**Atrolactic acid**

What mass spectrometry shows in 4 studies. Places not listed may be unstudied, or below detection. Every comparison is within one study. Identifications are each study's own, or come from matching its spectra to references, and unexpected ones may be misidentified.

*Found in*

• MIA PaCa-2 cells (Homo sapiens); 1 study
• hematopoietic stem and progenitor cells (Mus musculus); 1 study

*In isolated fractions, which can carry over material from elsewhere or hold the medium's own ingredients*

• cardiac fibroblasts, culture medium (Homo sapiens); 1 study
• culture medium (Mus musculus); 1 study